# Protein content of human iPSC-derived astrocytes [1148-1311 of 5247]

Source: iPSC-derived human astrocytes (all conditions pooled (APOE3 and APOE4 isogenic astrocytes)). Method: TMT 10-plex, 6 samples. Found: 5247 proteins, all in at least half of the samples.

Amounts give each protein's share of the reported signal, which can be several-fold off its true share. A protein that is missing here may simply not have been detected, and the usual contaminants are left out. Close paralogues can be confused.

Gene name	Protein id	Protein name	Abundance (%)
APP	P05067	Amyloid-beta precursor protein	0.013
EIF2S3/EIF2S3B	P41091	Eukaryotic translation initiation factor 2 subunit 3	0.013
PLXNA1	Q9UIW2	Plexin-A1	0.013
RBBP7	Q16576	Histone-binding protein RBBP7	0.013
PSMB7	Q99436	Proteasome subunit beta type-7	0.013
CRMP1	Q14194	Dihydropyrimidinase-related protein 1	0.013
NAP1L1	P55209	Nucleosome assembly protein 1-like 1	0.013
TPT1	P13693	Translationally-controlled tumor protein	0.013
PPP1R12A	O14974	Protein phosphatase 1 regulatory subunit 12A	0.013
LMCD1	Q9NZU5	LIM and cysteine-rich domains protein 1	0.013
DEK	P35659	Protein DEK	0.013
RPL34	P49207	Large ribosomal subunit protein eL34	0.013
DNAJA1	P31689	DnaJ homolog subfamily A member 1	0.013
SNAP23	O00161	Synaptosomal-associated protein 23	0.013
SRP72	O76094	Signal recognition particle subunit SRP72	0.013
ACSL3	O95573	Fatty acid CoA ligase Acsl3	0.013
DTYMK	P23919	Thymidylate kinase	0.013
RBM39	Q14498	RNA-binding protein 39	0.013
NAT10	Q9H0A0	RNA cytidine acetyltransferase	0.013
TXNDC12	O95881	Thioredoxin domain-containing protein 12	0.013
IQGAP2	Q13576	Ras GTPase-activating-like protein IQGAP2	0.013
TFAM	Q00059	Transcription factor A, mitochondrial	0.013
LAMTOR5	O43504	Ragulator complex protein LAMTOR5	0.013
HIP1	O00291	Huntingtin-interacting protein 1	0.013
COX17	Q14061	Cytochrome c oxidase copper chaperone	0.013
EEF1B2	P24534	Elongation factor 1-beta	0.013
TARDBP	Q13148	TAR DNA-binding protein 43	0.013
TTC19	Q6DKK2	Tetratricopeptide repeat protein 19, mitochondrial	0.013
MRPL9	Q9BYD2	Large ribosomal subunit protein bL9m	0.013
MRPS27	Q92552	Small ribosomal subunit protein mS27	0.013
LLGL1	Q15334	Lethal(2) giant larvae protein homolog 1	0.013
SNRPD3	P62318	Small nuclear ribonucleoprotein Sm D3	0.013
LAMTOR3	Q9UHA4	Ragulator complex protein LAMTOR3	0.013
UBE2I	P63279	SUMO-conjugating enzyme UBC9	0.013
ANO6	Q4KMQ2	Anoctamin-6	0.013
ARCN1	P48444	Coatomer subunit delta	0.013
CUTA	O60888	Protein CutA	0.013
GNAO1	P09471	Guanine nucleotide-binding protein G(o) subunit alpha	0.013
IMPDH2	P12268	Inosine-5'-monophosphate dehydrogenase 2	0.013
MRPS9	P82933	Small ribosomal subunit protein uS9m	0.013
DDX46	Q7L014	Probable ATP-dependent RNA helicase DDX46	0.013
ELOB	Q15370	Elongin-B	0.013
MTCH1	Q9NZJ7	Mitochondrial carrier homolog 1	0.013
PAFAH1B1	P43034	Platelet-activating factor acetylhydrolase IB subunit beta	0.013
RPL35	P42766	Large ribosomal subunit protein uL29	0.013
AKR1B1	P15121	Aldo-keto reductase family 1 member B1	0.013
IPO7	O95373	Importin-7	0.013
SKP1	P63208	S-phase kinase-associated protein 1	0.013
DDAH2	O95865	Putative hydrolase DDAH2	0.013
RPL13	P26373	Large ribosomal subunit protein eL13	0.013
ATP6V1H	Q9UI12	V-type proton ATPase subunit H	0.013
RALB	P11234	Ras-related protein Ral-B	0.013
MRPS6	P82932	Small ribosomal subunit protein bS6m	0.013
TLN2	Q9Y4G6	Talin-2	0.012
NUP133	Q8WUM0	Nuclear pore complex protein Nup133	0.012
DNASE2	O00115	Deoxyribonuclease-2-alpha	0.012
SORBS1	Q9BX66	Sorbin and SH3 domain-containing protein 1	0.012
NUDT21	O43809	Cleavage and polyadenylation specificity factor subunit 5	0.012
TRIM25	Q14258	E3 ubiquitin/ISG15 ligase TRIM25	0.012
TMED1	Q13445	Transmembrane emp24 domain-containing protein 1	0.012
AARS2	Q5JTZ9	Alanine--tRNA ligase, mitochondrial	0.012
MMAB	Q96EY8	Corrinoid adenosyltransferase MMAB	0.012
MIPEP	Q99797	Mitochondrial intermediate peptidase	0.012
GCSH	P23434	Glycine cleavage system H protein, mitochondrial	0.012
LSM2	Q9Y333	U6 snRNA-associated Sm-like protein LSm2	0.012
FARP1	Q9Y4F1	FERM, ARHGEF and pleckstrin domain-containing protein 1	0.012
COLEC12	Q5KU26	Collectin-12	0.012
GOLGA4	Q13439	Golgin subfamily A member 4	0.012
ITPA	Q9BY32	Inosine triphosphate pyrophosphatase	0.012
PREP	P48147	Prolyl endopeptidase	0.012
PLCD1	P51178	1-phosphatidylinositol 4,5-bisphosphate phosphodiesterase delta-1	0.012
SET/SETSIP	Q01105	Protein SET	0.012
RPS20	P60866	Small ribosomal subunit protein uS10	0.012
GSR	P00390	Glutathione reductase, mitochondrial	0.012
SRSF9	Q13242	Serine/arginine-rich splicing factor 9	0.012
ZNF207	O43670	BUB3-interacting and GLEBS motif-containing protein ZNF207	0.012
RP2	O75695	Protein XRP2	0.012
FTL	P02792	Ferritin light chain	0.012
CNTNAP1	P78357	Contactin-associated protein 1	0.012
ADAM9	Q13443	Disintegrin and metalloproteinase domain-containing protein 9	0.012
MRPL45	Q9BRJ2	Large ribosomal subunit protein mL45	0.012
MDK	P21741	Midkine	0.012
PSAT1	Q9Y617	Phosphoserine aminotransferase	0.012
NDUFB5	O43674	NADH dehydrogenase [ubiquinone] 1 beta subcomplex subunit 5, mitochondrial	0.012
OCRL	Q01968	Inositol polyphosphate 5-phosphatase OCRL	0.012
PABPC4	Q13310	Polyadenylate-binding protein 4	0.012
NOP2	P46087	28S rRNA (cytosine(4447)-C(5))-methyltransferase	0.012
EPB41L1	Q9H4G0	Band 4.1-like protein 1	0.012
FAM136A	Q96C01	Protein FAM136A	0.012
ARVCF	O00192	Splicing regulator ARVCF	0.012
LNPK	Q9C0E8	Endoplasmic reticulum junction formation protein lunapark	0.012
MYH14	Q7Z406	Myosin-14	0.012
DPM1	O60762	Dolichol-phosphate mannosyltransferase subunit 1	0.012
RPL19	P84098	Large ribosomal subunit protein eL19	0.012
IFIT1	P09914	Antiviral innate immune response effector IFIT1	0.012
ABLIM1	O14639	Actin-binding LIM protein 1	0.012
TEX10	Q9NXF1	Testis-expressed protein 10	0.012
IKBIP	Q70UQ0	Inhibitor of nuclear factor kappa-B kinase-interacting protein	0.012
HINT1	P49773	Adenosine 5'-monophosphoramidase HINT1	0.012
RAB21	Q9UL25	Ras-related protein Rab-21	0.012
RTN3	O95197	Reticulon-3	0.012
SH3GL1	Q99961	Endophilin-A2	0.012
SSRP1	Q08945	FACT complex subunit SSRP1	0.012
COLGALT1	Q8NBJ5	Procollagen galactosyltransferase 1	0.012
CCDC90B	Q9GZT6	Coiled-coil domain-containing protein 90B, mitochondrial	0.012
BANF1	O75531	Barrier-to-autointegration factor	0.012
COQ9	O75208	Ubiquinone biosynthesis protein COQ9, mitochondrial	0.012
NIPSNAP1	Q9BPW8	Protein NipSnap homolog 1	0.012
EIF2S1	P05198	Eukaryotic translation initiation factor 2 subunit 1	0.012
RAB8A	P61006	Ras-related protein Rab-8A	0.012
PAK2	Q13177	Serine/threonine-protein kinase PAK 2	0.012
LBR	Q14739	Delta(14)-sterol reductase LBR	0.012
SACS	Q9NZJ4	Sacsin	0.012
ACLY	P53396	ATP-citrate synthase	0.012
NDUFA9	Q16795	NADH dehydrogenase [ubiquinone] 1 alpha subcomplex subunit 9, mitochondrial	0.012
CDC42BPB	Q9Y5S2	Serine/threonine-protein kinase MRCK beta	0.012
SACM1L	Q9NTJ5	Phosphatidylinositol-3-phosphatase SAC1	0.012
ITSN1	Q15811	Intersectin-1	0.012
COPB2	P35606	Coatomer subunit beta'	0.012
TWF1	Q12792	Twinfilin-1	0.012
STX12	Q86Y82	Syntaxin-12	0.012
MRPL49	Q13405	Large ribosomal subunit protein mL49	0.012
OSBPL8	Q9BZF1	Oxysterol-binding protein-related protein 8	0.011
AKR1A1	P14550	Aldo-keto reductase family 1 member A1	0.011
SNTB1	Q13884	Beta-1-syntrophin	0.011
DDX6	P26196	Probable ATP-dependent RNA helicase DDX6	0.011
GPAA1	O43292	GPI-anchor transamidase component GPAA1	0.011
TNC	P24821	Tenascin	0.011
PGRMC1	O00264	Membrane-associated progesterone receptor component 1	0.011
TIMM50	Q3ZCQ8	Mitochondrial import inner membrane translocase subunit TIM50	0.011
IDH1	O75874	Isocitrate dehydrogenase [NADP] cytoplasmic	0.011
MTPAP	Q9NVV4	Poly(A) RNA polymerase, mitochondrial	0.011
MGST3	O14880	Glutathione S-transferase 3, mitochondrial	0.011
STAT3	P40763	Signal transducer and activator of transcription 3	0.011
ECE1	P42892	Endothelin-converting enzyme 1	0.011
PPA1	Q15181	Inorganic pyrophosphatase	0.011
UBTF	P17480	Nucleolar transcription factor 1	0.011
DLG1	Q12959	Disks large homolog 1	0.011
SUPV3L1	Q8IYB8	ATP-dependent RNA helicase SUPV3L1, mitochondrial	0.011
NDUFB10	O96000	NADH dehydrogenase [ubiquinone] 1 beta subcomplex subunit 10	0.011
SRSF10	O75494	Serine/arginine-rich splicing factor 10	0.011
SLC27A1	Q6PCB7	Long-chain fatty acid transport protein 1	0.011
ANKFY1	Q9P2R3	Rabankyrin-5	0.011
ECHDC1	Q9NTX5	Ethylmalonyl-CoA decarboxylase	0.011
FAM120A	Q9NZB2	Constitutive coactivator of PPAR-gamma-like protein 1	0.011
FDFT1	P37268	Squalene synthase	0.011
MRPS35	P82673	Small ribosomal subunit protein mS35	0.011
VWA8	A3KMH1	von Willebrand factor A domain-containing protein 8	0.011
GLOD4	Q9HC38	Glyoxalase domain-containing protein 4	0.011
CPSF7	Q8N684	Cleavage and polyadenylation specificity factor subunit 7	0.011
MPRIP	Q6WCQ1	Myosin phosphatase Rho-interacting protein	0.011
NRAS	P01111	GTPase NRas	0.011
AP1B1	Q10567	AP-1 complex subunit beta-1	0.011
NCLN	Q969V3	BOS complex subunit NCLN	0.011
CSNK2A1/CSNK2A3	P68400	Casein kinase II subunit alpha	0.011
ARHGDIA	P52565	Rho GDP-dissociation inhibitor 1	0.011
NIBAN2	Q96TA1	Protein Niban 2	0.011
SNX1	Q13596	Sorting nexin-1	0.011
CLPB	Q9H078	Mitochondrial disaggregase	0.011
NOLC1	Q14978	Nucleolar and coiled-body phosphoprotein 1	0.011
NAP1L4	Q99733	Nucleosome assembly protein 1-like 4	0.011
ABHD12	Q8N2K0	Lysophosphatidylserine lipase ABHD12	0.011
ARPC4	P59998	Actin-related protein 2/3 complex subunit 4	0.011
ARMCX3	Q9UH62	Armadillo repeat-containing X-linked protein 3	0.011